# Proteins co-purifying with FLAG-tagged Tau V337M from human iPSC-derived neurons

Tau (MAPT) is a microtubule-associated protein whose aggregation drives Alzheimer's disease and other tauopathies; V337M is a missense mutation that causes inherited frontotemporal dementia. Human iPSC-derived neurons expressing 3xFLAG-tagged Tau V337M were lysed, and tau with its bound proteins was captured on anti-FLAG beads and released with FLAG peptide. Neurons without a tagged bait, processed identically, serve as the background control.

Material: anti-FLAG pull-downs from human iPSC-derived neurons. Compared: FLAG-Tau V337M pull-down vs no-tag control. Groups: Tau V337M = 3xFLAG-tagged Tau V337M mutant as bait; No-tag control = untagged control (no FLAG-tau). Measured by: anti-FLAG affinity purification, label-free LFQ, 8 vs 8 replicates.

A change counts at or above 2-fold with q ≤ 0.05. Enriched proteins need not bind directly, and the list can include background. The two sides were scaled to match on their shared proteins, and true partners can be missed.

Of 954 proteins compared, 20 were enriched.

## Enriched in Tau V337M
Acetyl-CoA acetyltransferase, cytosolic (ACAT2): 5.5×, 8/8 agree, q=9e-05; Microtubule-associated protein tau (MAPT): 4.9×, 8/8 agree, q=6e-10; Chromatin target of PRMT1 protein (CHTOP): 3.6×, 8/8 agree, q=0.0003; Phosphatidylinositol-3,5-bisphosphate 3-phosphatase MTMR14 (MTMR14): 3.3×, 8/8 agree, q=0.03; Polymerase delta-interacting protein 3 (POLDIP3): 3.2×, 8/8 agree, q=0.003; RNA-binding protein 10 (RBM10): 3.1×, 8/8 agree, q=0.0004; Non-histone chromosomal protein HMG-17 (HMGN2): 2.7×, 8/8 agree, q=0.04; Putative RNA-binding protein Luc7-like 2 (LUC7L2): 2.4×, 8/8 agree, q=0.02; RNA-binding protein 39 (RBM39): 2.4×, 6/8 agree, q=0.03; Lamina-associated polypeptide 2, isoforms beta/gamma (TMPO): 2.3×, 8/8 agree, q=0.0008; Ephrin type-B receptor 2 (EPHB2): 2.2×, 8/8 agree, q=0.0002; High mobility group nucleosome-binding domain-containing protein 4 (HMGN4): 2.2×, 8/8 agree, q=0.03; Enhancer of rudimentary homolog (ERH): 2.2×, 8/8 agree, q=0.005; THO complex subunit 4 (ALYREF): 2.2×, 8/8 agree, q=0.007; General transcription factor II-I (GTF2I): 2.2×, 8/8 agree, q=0.0002; Tubulin-folding cofactor B (TBCB): 2.2×, 4/4 agree, q=0.02; cAMP-dependent protein kinase type II-beta regulatory subunit (PRKAR2B): 2.1×, 8/8 agree, q=7e-06.
Phenylalanine--tRNA ligase beta subunit (FARSB): 2.1×, 8/8 agree, q=0.009; Stathmin (STMN1): 2.1×, 8/8 agree, q=1e-05; Formin-binding protein 1-like (FNBP1L): 2×, 8/8 agree, q=0.03.

Besides tau itself, the enriched proteins include many nuclear RNA-binding and mRNA-processing factors such as RBM10, RBM39, LUC7L2, ALYREF, CHTOP and POLDIP3, along with microtubule-related stathmin and tubulin-folding cofactor B. The most enriched protein, cytosolic acetyl-CoA acetyltransferase ACAT2, exceeds even the bait; the other enrichments are modest, and an affinity purification captures indirect partners as well as direct binders.